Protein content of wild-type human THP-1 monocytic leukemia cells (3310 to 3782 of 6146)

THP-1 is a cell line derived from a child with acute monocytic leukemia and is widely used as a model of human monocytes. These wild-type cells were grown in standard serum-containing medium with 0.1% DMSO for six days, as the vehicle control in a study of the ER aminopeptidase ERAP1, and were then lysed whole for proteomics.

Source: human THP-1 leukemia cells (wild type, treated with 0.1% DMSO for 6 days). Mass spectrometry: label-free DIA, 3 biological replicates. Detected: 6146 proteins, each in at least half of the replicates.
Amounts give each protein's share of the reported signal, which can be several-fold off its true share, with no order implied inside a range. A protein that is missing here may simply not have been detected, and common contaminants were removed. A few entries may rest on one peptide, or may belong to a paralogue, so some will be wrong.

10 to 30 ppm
gene	description
ABCA4	Retinal-specific phospholipid-transporting ATPase ABCA4
ABCB10	ATP-binding cassette sub-family B member 10, mitochondrial
ABHD12	Lysophosphatidylserine lipase ABHD12
ACADSB	Short/branched chain specific acyl-CoA dehydrogenase, mitochondrial
ACOT9	Acyl-coenzyme A thioesterase 9, mitochondrial
ACOX3	Peroxisomal acyl-coenzyme A oxidase 3
ACTR10	Actin-related protein 10
ACTR1A	Alpha-centractin
ADAMTS18	A disintegrin and metalloproteinase with thrombospondin motifs 18
ADO	2-aminoethanethiol dioxygenase
AK1	Adenylate kinase isoenzyme 1
AKAP1	A-kinase anchor protein 1, mitochondrial
AKAP17A	A-kinase anchor protein 17A
AKT1	RAC-alpha serine/threonine-protein kinase
ALDH1B1	Aldehyde dehydrogenase X, mitochondrial
ALG1	Chitobiosyldiphosphodolichol beta-mannosyltransferase
ALG5	Dolichyl-phosphate beta-glucosyltransferase
ALG6	Dolichyl pyrophosphate Man9GlcNAc2 alpha-1,3-glucosyltransferase
ALG8	Dolichyl pyrophosphate Glc1Man9GlcNAc2 alpha-1,3-glucosyltransferase
ANAPC10	Anaphase-promoting complex subunit 10
ANK2	Ankyrin-2
ANKHD1	Ankyrin repeat and KH domain-containing protein 1
ANO10	Anoctamin-10
AP1S2	AP-1 complex subunit sigma-2
APAF1	Apoptotic protease-activating factor 1
APIP	Methylthioribulose-1-phosphate dehydratase
ARHGAP29	Rho GTPase-activating protein 29
ARHGAP30	Rho GTPase-activating protein 30
ARHGAP35	Rho GTPase-activating protein 35
ARL6IP4	ADP-ribosylation factor-like protein 6-interacting protein 4
ARPP19	cAMP-regulated phosphoprotein 19
ASCC1	Activating signal cointegrator 1 complex subunit 1
ATAD5	ATPase family AAA domain-containing protein 5
ATG9A	Autophagy-related protein 9A
ATL1	Atlastin-1
ATL2	Atlastin-2
ATP11B	Phospholipid-transporting ATPase IF
AVL9	Late secretory pathway protein AVL9 homolog
BAIAP2	BAR/IMD domain-containing adapter protein 2
BCKDHB	2-oxoisovalerate dehydrogenase subunit beta, mitochondrial
BCL6	B-cell lymphoma 6 protein
BLOC1S4	Biogenesis of lysosome-related organelles complex 1 subunit 4
BLTP3A	Bridge-like lipid transfer protein family member 3A
BPNT2	Golgi-resident adenosine 3',5'-bisphosphate 3'-phosphatase
BRCA1	Breast cancer type 1 susceptibility protein
BRD1	Bromodomain-containing protein 1
BRD7	Bromodomain-containing protein 7
BRD8	Bromodomain-containing protein 8
BRPF3	Bromodomain and PHD finger-containing protein 3
C18orf21	UPF0711 protein C18orf21
C19orf53	Leydig cell tumor 10 kDa protein homolog
C1orf52	UPF0690 protein C1orf52
C8orf33	UPF0488 protein C8orf33
CACNG1	Voltage-dependent calcium channel gamma-1 subunit
CACTIN	Splicing factor Cactin
CASP8	Caspase-8
CCDC137	Coiled-coil domain-containing protein 137
CCDC22	Coiled-coil domain-containing protein 22
CCNA2	Cyclin-A2
CCNB1	G2/mitotic-specific cyclin-B1
CD44	CD44 antigen
CD99	CD99 antigen
CDC37L1	Hsp90 co-chaperone Cdc37-like 1
CDCA7L	Cell division cycle-associated 7-like protein
CDIPT	CDP-diacylglycerol--inositol 3-phosphatidyltransferase
CDKN1B	Cyclin-dependent kinase inhibitor 1B
CDS2	Phosphatidate cytidylyltransferase 2
CDYL	Chromodomain Y-like protein
CELF3	CUGBP Elav-like family member 3
CENPB	Major centromere autoantigen B
CEP41	Centrosomal protein of 41 kDa
CGAS	Cyclic GMP-AMP synthase
CHD1	Chromodomain-helicase-DNA-binding protein 1
CHD3	Chromodomain-helicase-DNA-binding protein 3
CHEK1	Serine/threonine-protein kinase Chk1
CHMP3	Charged multivesicular body protein 3
CHP1	Calcineurin B homologous protein 1
CIT	Citron Rho-interacting kinase
CNOT10	CCR4-NOT transcription complex subunit 10
CNOT11	CCR4-NOT transcription complex subunit 11
COG4	Conserved oligomeric Golgi complex subunit 4
COG7	Conserved oligomeric Golgi complex subunit 7
COMMD1	COMM domain-containing protein 1
COMMD4	COMM domain-containing protein 4
COMMD5	COMM domain-containing protein 5
COMMD7	COMM domain-containing protein 7
COPE	Coatomer subunit epsilon
COX20	Cytochrome c oxidase assembly protein COX20, mitochondrial
COX7A2L	Cytochrome c oxidase subunit 7A2-like, mitochondrial
CPNE2	Copine-2
CPNE8	Copine-8
CRELD1	Protein disulfide isomerase CRELD1
CSF3	Granulocyte colony-stimulating factor
CSNK1A1	Casein kinase I isoform alpha
CSNK1D	Casein kinase I isoform delta
CSTF2	Cleavage stimulation factor subunit 2
CTDP1	RNA polymerase II subunit A C-terminal domain phosphatase
CTSL3P	Putative inactive cathepsin L-like protein CTSL3P
CUTC	Copper homeostasis protein cutC homolog
CYB5R1	NADH-cytochrome b5 reductase 1
CYTH1	Cytohesin-1
DCUN1D5	DCN1-like protein 5
DDX51	ATP-dependent RNA helicase DDX51
DDX60L	Probable ATP-dependent RNA helicase DDX60-like
DECR2	Peroxisomal 2,4-dienoyl-CoA reductase [(3E)-enoyl-CoA-producing]
DEFB1	Beta-defensin 1
DENND4A	C-myc promoter-binding protein
DGLUCY	D-glutamate cyclase, mitochondrial
DHRS2	Dehydrogenase/reductase SDR family member 2, mitochondrial
DHX33	ATP-dependent RNA helicase DHX33
DHX35	Probable ATP-dependent RNA helicase DHX35
DIS3L2	DIS3-like exonuclease 2
DNAJB12	DnaJ homolog subfamily B member 12
DNAJB7	DnaJ homolog subfamily B member 7
DNAJC6	Auxilin
DNTTIP1	Deoxynucleotidyltransferase terminal-interacting protein 1
DOHH	Deoxyhypusine hydroxylase
DPCD	Protein DPCD
DRG2	Developmentally-regulated GTP-binding protein 2
DUS3L	tRNA-dihydrouridine(47) synthase [NAD(P)(+)]-like
DYNLT3	Dynein light chain Tctex-type 3
EARS2	Nondiscriminating glutamyl-tRNA synthetase EARS2, mitochondrial
EEF2K	Eukaryotic elongation factor 2 kinase
EEIG2	EEIG family member 2
ELMOD2	ELMO domain-containing protein 2
ELP1	Elongator complex protein 1
EMC10	ER membrane protein complex subunit 10
EP300	Histone acetyltransferase p300
EPDR1	Mammalian ependymin-related protein 1
EPHA3	Ephrin type-A receptor 3
EPM2AIP1	EPM2A-interacting protein 1
ERCC2	General transcription and DNA repair factor IIH helicase subunit XPD
ETFDH	Electron transfer flavoprotein-ubiquinone oxidoreductase, mitochondrial
ETV6	Transcription factor ETV6
EXOC1	Exocyst complex component 1
EXOC5	Exocyst complex component 5
EXOC6	Exocyst complex component 6
EZH2	Histone-lysine N-methyltransferase EZH2
FAM32A	Protein FAM32A
FBXW8	F-box/WD repeat-containing protein 8
FDX1	Adrenodoxin, mitochondrial
FKBP15	FK506-binding protein 15
FOXK2	Forkhead box protein K2
FTSJ1	tRNA (cytidine(32)/guanosine(34)-2'-O)-methyltransferase
GABARAPL2	Gamma-aminobutyric acid receptor-associated protein-like 2
GCLC	Glutamate--cysteine ligase catalytic subunit
GMDS	GDP-mannose 4,6 dehydratase
GNAS	
GNE	Bifunctional UDP-N-acetylglucosamine 2-epimerase/N-acetylmannosamine kinase
GOLM1	Golgi membrane protein 1
GPATCH1	G patch domain-containing protein 1
GPKOW	G-patch domain and KOW motifs-containing protein
GPR107	Protein GPR107
GPS2	G protein pathway suppressor 2
GPX4	Phospholipid hydroperoxide glutathione peroxidase GPX4
GRIPAP1	GRIP1-associated protein 1
GUCY2D	Retinal guanylyl cyclase 1
HAAO	3-hydroxyanthranilate 3,4-dioxygenase
HARS2	Histidine--tRNA ligase, mitochondrial
HAUS5	HAUS augmin-like complex subunit 5
HAUS6	HAUS augmin-like complex subunit 6
HDAC3	Histone deacetylase 3
HIF1AN	Hypoxia-inducible factor 1-alpha inhibitor
HINT2	Adenosine 5'-monophosphoramidase HINT2
HIRIP3	HIRA-interacting protein 3
HK3	Hexokinase-3
HMCES	Abasic site processing protein HMCES
HMGN3	High mobility group nucleosome-binding domain-containing protein 3
HMGN5	High mobility group nucleosome-binding domain-containing protein 5
HOOK3	Protein Hook homolog 3
HOXA13	Homeobox protein Hox-A13
HPS5	BLOC-2 complex member HPS5
HTATIP2	Protein HTATIP2
HTT	Huntingtin
IKBIP	Inhibitor of nuclear factor kappa-B kinase-interacting protein
IL1RAP	Interleukin-1 receptor accessory protein
ING4	Inhibitor of growth protein 4
INPPL1	Phosphatidylinositol 3,4,5-trisphosphate 5-phosphatase 2
INTS12	Integrator complex subunit 12
INTS13	Integrator complex subunit 13
INTS15	Integrator complex subunit 15
INTS4	Integrator complex subunit 4
INTS8	Integrator complex subunit 8
INVS	Inversin
IPO8	Importin-8
IRAG2	Inositol 1,4,5-triphosphate receptor associated 2
IRF2	Interferon regulatory factor 2
IRF5	Interferon regulatory factor 5
ISG20L2	Interferon-stimulated 20 kDa exonuclease-like 2
ITM2B	Integral membrane protein 2B
IVNS1ABP	Influenza virus NS1A-binding protein
JMJD1C	Probable JmjC domain-containing histone demethylation protein 2C
JUP	Junction plakoglobin
KANSL2	KAT8 regulatory NSL complex subunit 2
KAT8	Histone acetyltransferase KAT8
KCNJ4	Inward rectifier potassium channel 4
KIAA0930	Uncharacterized protein KIAA0930
KLHDC2	Kelch domain-containing protein 2
LACTB	Serine beta-lactamase-like protein LACTB, mitochondrial
LAMC1	Laminin subunit gamma-1
LCLAT1	Lysocardiolipin acyltransferase 1
LCP2	Lymphocyte cytosolic protein 2
LDAF1	Lipid droplet assembly factor 1
LIMD1	LIM domain-containing protein 1
LLPH	Protein LLP homolog
LMBRD1	Lysosomal cobalamin transport escort protein LMBD1
LNPK	Endoplasmic reticulum junction formation protein lunapark
LOC122526780	Uncharacterized protein
LPXN	Leupaxin
LRIF1	Ligand-dependent nuclear receptor-interacting factor 1
LRMDA	Leucine-rich melanocyte differentiation-associated protein
LRRC57	Leucine-rich repeat-containing protein 57
LRRC8C	Volume-regulated anion channel subunit LRRC8C
LRRFIP2	Leucine-rich repeat flightless-interacting protein 2
LTV1	Protein LTV1 homolog
LYRM4	LYR motif-containing protein 4
MAD1L1	Mitotic spindle assembly checkpoint protein MAD1
MAEA	E3 ubiquitin-protein transferase MAEA
MAFG	Transcription factor MafG
MAP1A	Microtubule-associated protein 1A
MAP3K20	Mitogen-activated protein kinase kinase kinase 20
MARCHF5	E3 ubiquitin-protein ligase MARCHF5
MAZ	Myc-associated zinc finger protein
MCTS1	Malignant T-cell-amplified sequence 1
MED16	Mediator of RNA polymerase II transcription subunit 16
MED17	Mediator of RNA polymerase II transcription subunit 17
MED4	Mediator of RNA polymerase II transcription subunit 4
METTL2B	tRNA N(3)-cytidine methyltransferase METTL2B
MFGE8	Lactadherin
MFSD2A	Sodium-dependent lysophosphatidylcholine symporter 1
MGAT1	Alpha-1,3-mannosyl-glycoprotein 2-beta-N-acetylglucosaminyltransferase
MGST2	Microsomal glutathione S-transferase 2
MIEN1	Migration and invasion enhancer 1
MKRN2	E3 ubiquitin-protein ligase makorin-2
MMUT	Methylmalonyl-CoA mutase, mitochondrial
MORC2	ATPase MORC2
MPC1	Mitochondrial pyruvate carrier 1
MPHOSPH8	M-phase phosphoprotein 8
MPLKIP	M-phase-specific PLK1-interacting protein
MRPL1	Large ribosomal subunit protein uL1m
MRPL18	Large ribosomal subunit protein uL18m
MRPL28	Large ribosomal subunit protein bL28m
MRPL32	Large ribosomal subunit protein bL32m
MRPL49	Large ribosomal subunit protein mL49
MRPS15	Small ribosomal subunit protein uS15m
MTM1	Myotubularin
MTOR	Serine/threonine-protein kinase mTOR
MTRES1	Mitochondrial transcription rescue factor 1
MYCBP2	E3 ubiquitin-protein ligase MYCBP2
NAA25	N-alpha-acetyltransferase 25, NatB auxiliary subunit
NAALADL2	Inactive N-acetylated-alpha-linked acidic dipeptidase-like protein 2
NAPRT	Nicotinate phosphoribosyltransferase
NAXD	ATP-dependent (S)-NAD(P)H-hydrate dehydratase
NBEAL2	Neurobeachin-like protein 2
NCEH1	Neutral cholesterol ester hydrolase 1
NCF4	Neutrophil cytosol factor 4
NCSTN	Nicastrin
NDE1	Nuclear distribution protein nudE homolog 1
NDUFAF1	Complex I intermediate-associated protein 30, mitochondrial
NECTIN2	Nectin-2
NFKB2	Nuclear factor NF-kappa-B p100 subunit
NFU1	NFU1 iron-sulfur cluster scaffold homolog, mitochondrial
NFXL1	NF-X1-type zinc finger protein NFXL1
NFYB	Nuclear transcription factor Y subunit beta
NHLRC2	NHL repeat-containing protein 2
NHLRC3	NHL repeat-containing protein 3
NISCH	Nischarin
NME6	Nucleoside diphosphate kinase 6
NMRAL1	NmrA-like family domain-containing protein 1
NOP53	Ribosome biogenesis protein NOP53
NR3C1	Glucocorticoid receptor
NSMCE4A	Non-structural maintenance of chromosomes element 4 homolog A
NT5DC3	5'-nucleotidase domain-containing protein 3
NUCB1	Nucleobindin-1
NUDT9	ADP-ribose pyrophosphatase, mitochondrial
NUF2	Kinetochore protein Nuf2
NUP43	Nucleoporin Nup43
NVL	Nuclear valosin-containing protein-like
NXN	Nucleoredoxin
OARD1	ADP-ribose glycohydrolase OARD1
OCIAD2	OCIA domain-containing protein 2
OGFOD1	Prolyl 3-hydroxylase OGFOD1
OR5T3	Olfactory receptor 5T3
OSTC	Oligosaccharyltransferase complex subunit OSTC
PARP2	Poly [ADP-ribose] polymerase 2
PBX2	Pre-B-cell leukemia transcription factor 2
PCDH11X	Protocadherin-11 X-linked
PDGFRA	Platelet-derived growth factor receptor alpha
PDK1	[Pyruvate dehydrogenase (acetyl-transferring)] kinase isozyme 1, mitochondrial
PDLIM2	PDZ and LIM domain protein 2
PDXDC1	Pyridoxal-dependent decarboxylase domain-containing protein 1
PEX16	Peroxisomal membrane protein PEX16
PI4KA	Phosphatidylinositol 4-kinase alpha
PIK3C3	Phosphatidylinositol 3-kinase catalytic subunit type 3
PIN4	Peptidyl-prolyl cis-trans isomerase NIMA-interacting 4
PINX1	PIN2/TERF1-interacting telomerase inhibitor 1
PIP4K2B	Phosphatidylinositol 5-phosphate 4-kinase type-2 beta
PLA2G4A	Cytosolic phospholipase A2
PLBD2	Putative phospholipase B-like 2
PLOD2	Procollagen-lysine,2-oxoglutarate 5-dioxygenase 2
POLA1	DNA polymerase alpha catalytic subunit
POLE	DNA polymerase epsilon catalytic subunit A
POLR2F	DNA-directed RNA polymerases I, II, and III subunit RPABC2
POLR3C	DNA-directed RNA polymerase III subunit RPC3
PPAN	Suppressor of SWI4 1 homolog
PPM1A	Protein phosphatase 1A
PPP1R11	E3 ubiquitin-protein ligase PPP1R11
PPP4R1	Serine/threonine-protein phosphatase 4 regulatory subunit 1
PPP6R2	Serine/threonine-protein phosphatase 6 regulatory subunit 2
PRC1	Protein regulator of cytokinesis 1
PRCP	Lysosomal Pro-X carboxypeptidase
PRIM2	DNA primase large subunit
PRKACB	cAMP-dependent protein kinase catalytic subunit beta
PRKCI	Protein kinase C iota type
PRMT3	Protein arginine N-methyltransferase 3
PRPF18	Pre-mRNA-splicing factor 18
PSME4	Proteasome activator complex subunit 4
PTP4A2	Protein tyrosine phosphatase type IVA 2
PTPRF	Receptor-type tyrosine-protein phosphatase F
PTPRJ	Receptor-type tyrosine-protein phosphatase eta
PWP2	Periodic tryptophan protein 2 homolog
PYCR1	Pyrroline-5-carboxylate reductase 1, mitochondrial
QNG1	Queuosine 5'-phosphate N-glycosylase/hydrolase
QRFPR	Pyroglutamylated RF-amide peptide receptor
R3HDM4	R3H domain-containing protein 4
RAB34	
RAB39A	Ras-related protein Rab-39A
RABL6	Rab-like protein 6
RAD51AP1	RAD51-associated protein 1
RALGAPB	Ral GTPase-activating protein subunit beta
RANBP10	Ran-binding protein 10
RANBP9	Ran-binding protein 9
RAPGEF6	Rap guanine nucleotide exchange factor 6
RARS2	Probable arginine--tRNA ligase, mitochondrial
RBM12B	RNA-binding protein 12B
RBM33	RNA-binding protein 33
RBM42	RNA-binding protein 42
RBM6	RNA-binding protein 6
RFTN1	Raftlin
RFX1	MHC class II regulatory factor RFX1
RHOT2	Mitochondrial Rho GTPase 2
RNF214	RING finger protein 214
RNF5	E3 ubiquitin-protein ligase RNF5
ROCK1	Rho-associated protein kinase 1
RPAP1	RNA polymerase II-associated protein 1
RPLP1	Large ribosomal subunit protein P1
RPP25L	Ribonuclease P protein subunit p25-like protein
RPUSD2	Pseudouridylate synthase RPUSD2
RTN2	Reticulon-2
RYBP	RING1 and YY1-binding protein
SBNO1	Protein strawberry notch homolog 1
SCO1	Protein SCO1 homolog, mitochondrial
SDAD1	Protein SDA1 homolog
SELENOK	Selenoprotein K
SETDB1	Histone-lysine N-methyltransferase SETDB1
SH3GLB2	Endophilin-B2
SIPA1	Signal-induced proliferation-associated protein 1
SIRPG	Signal-regulatory protein gamma
SKAP2	Src kinase-associated phosphoprotein 2
SLAIN2	SLAIN motif-containing protein 2
SLC15A4	Solute carrier family 15 member 4
SLC16A7	Monocarboxylate transporter 2
SLC29A1	Equilibrative nucleoside transporter 1
SLC38A10	Solute carrier family 38 member 10
SLC43A1	Large neutral amino acids transporter small subunit 3
SLC43A3	Equilibrative nucleobase transporter 1
SLC44A1	Choline transporter-like protein 1
SLC7A1	High affinity cationic amino acid transporter 1
SMC5	Structural maintenance of chromosomes protein 5
SNUPN	Snurportin-1
SP100	Nuclear autoantigen Sp-100
SPECC1	Cytospin-B
SPRYD4	SPRY domain-containing protein 4
SRGN	Serglycin
SRPK2	SRSF protein kinase 2
SRSF12	Serine/arginine-rich splicing factor 12
STARD3	StAR-related lipid transfer protein 3
STARD7	StAR-related lipid transfer protein 7, mitochondrial
STAU1	Double-stranded RNA-binding protein Staufen homolog 1
STAU2	Double-stranded RNA-binding protein Staufen homolog 2
STK25	Serine/threonine-protein kinase 25
STK39	STE20/SPS1-related proline-alanine-rich protein kinase
STX16	Syntaxin-16
STX3	Syntaxin-3
SURF6	Surfeit locus protein 6
SUZ12	Polycomb protein SUZ12
SYPL1	Synaptophysin-like protein 1
TACC1	Transforming acidic coiled-coil-containing protein 1
TAF4	Transcription initiation factor TFIID subunit 4
TAF5	Transcription initiation factor TFIID subunit 5
TAF6	Transcription initiation factor TFIID subunit 6
TAOK1	Serine/threonine-protein kinase TAO1
TAX1BP1	Tax1-binding protein 1
TBP	TATA-box-binding protein
TCIRG1	V-type proton ATPase 116 kDa subunit a 3
TCP10L	T-complex protein 10A homolog 1
TEX264	Testis-expressed protein 264
TGFB2	Transforming growth factor beta-2 proprotein
TGFB3	Transforming growth factor beta-3 proprotein
TGFBR1	TGF-beta receptor type-1
THAP11	THAP domain-containing protein 11
TIMM17B	Mitochondrial import inner membrane translocase subunit Tim17-B
TIMM29	Mitochondrial import inner membrane translocase subunit Tim29
TIMM8B	Mitochondrial import inner membrane translocase subunit Tim8 B
TMA16	Translation machinery-associated protein 16
TMEM11	Transmembrane protein 11, mitochondrial
TMEM161A	Transmembrane protein 161A
TMEM177	Transmembrane protein 177
TMEM30A	Cell cycle control protein 50A
TMF1	TATA element modulatory factor
TMPRSS12	Transmembrane protease serine 12
TNKS1BP1	182 kDa tankyrase-1-binding protein
TOMM5	Mitochondrial import receptor subunit TOM5 homolog
TOP3A	DNA topoisomerase 3-alpha
TPD52	Tumor protein D52
TRAPPC1	Trafficking protein particle complex subunit 1
TRIM24	Transcription intermediary factor 1-alpha
TRIM33	E3 ubiquitin-protein ligase TRIM33
TRIM65	E3 ubiquitin-protein ligase TRIM65
TRIP10	Cdc42-interacting protein 4
TRIP4	Activating signal cointegrator 1
TRMT1L	tRNA (guanine(27)-N(2))-dimethyltransferase
TRNT1	CCA tRNA nucleotidyltransferase 1, mitochondrial
TRRAP	Transformation/transcription domain-associated protein
TTF2	Transcription termination factor 2
TTI1	TELO2-interacting protein 1 homolog
TTI2	TELO2-interacting protein 2
TUBA1C	Tubulin alpha-1C chain
TUBD1	Tubulin delta chain
TYK2	Non-receptor tyrosine-protein kinase TYK2
UBAP2	Ubiquitin-associated protein 2
UBE2G2	Ubiquitin-conjugating enzyme E2 G2
UBE2Q1	Ubiquitin-conjugating enzyme E2 Q1
UBE4A	Ubiquitin conjugation factor E4 A
UBFD1	Ubiquitin domain-containing protein UBFD1
UBR1	E3 ubiquitin-protein ligase UBR1
UPF3B	Regulator of nonsense transcripts 3B
URB1	Nucleolar pre-ribosomal-associated protein 1
URB2	Unhealthy ribosome biogenesis protein 2 homolog
USP11	Ubiquitin carboxyl-terminal hydrolase 11
USP13	Ubiquitin carboxyl-terminal hydrolase 13
USP9X	Ubiquitin carboxyl-terminal hydrolase 9X
UTRN	Utrophin
VCPIP1	Deubiquitinating protein VCPIP1
VHL	von Hippel-Lindau disease tumor suppressor
VPS28	Vacuolar protein sorting-associated protein 28 homolog
VPS35L	VPS35 endosomal protein-sorting factor-like
VPS41	Vacuolar protein sorting-associated protein 41 homolog
VRK3	Serine/threonine-protein kinase VRK3
VTI1A	Vesicle transport through interaction with t-SNAREs homolog 1A
WASHC5	WASH complex subunit 5
WIZ	Protein Wiz
YIF1A	Protein YIF1A
YIPF5	Protein YIPF5
ZC3H11A	Zinc finger CCCH domain-containing protein 11A
ZC3H13	Zinc finger CCCH domain-containing protein 13
ZC3H7B	Zinc finger CCCH domain-containing protein 7B
ZC3HC1	Zinc finger C3HC-type protein 1
ZDHHC5	Palmitoyltransferase ZDHHC5
ZFAND1	AN1-type zinc finger protein 1
ZFYVE26	Zinc finger FYVE domain-containing protein 26
ZMYM4	Zinc finger MYM-type protein 4
ZNF148	Zinc finger protein 148
ZNF318	Zinc finger protein 318
ZNF346	Zinc finger protein 346
ZNF592	Zinc finger protein 592
ZNF654	Zinc finger protein 654
ZNF687	Zinc finger protein 687
ZNF706	Zinc finger protein 706
ZNF749	Zinc finger protein 749
ZNF8	Zinc finger protein 8
ZNF93	Zinc finger protein 93
ZPR1	Zinc finger protein ZPR1